# Bacillus subtilis ywaC (GTP pyrophosphokinase YwaC)

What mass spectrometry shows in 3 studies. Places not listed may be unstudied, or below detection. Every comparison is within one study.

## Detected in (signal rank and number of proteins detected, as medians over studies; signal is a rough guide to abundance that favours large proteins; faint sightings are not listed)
• cultured cells: rank 1200 of 2000 (2 studies, 1200 to 1300)

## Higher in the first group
• 3% ethanol (60 min) vs untreated [Bacillus subtilis PY79 wild-type cells]: 5.7× (n=3)
• 3% ethanol (60 min) vs untreated, in stressosome deletion strain [Bacillus subtilis PY79 cells with clean deletion of rsbRA-rsbS and all other stressosome components]: 6× (n=3)
• 3% ethanol (60 min) vs untreated, in rsbRA/rsbS stop-codon strain [Bacillus subtilis PY79 cells with stop codons in rsbRA and rsbS and deletion of other stressosome components]: 4.7× (n=3)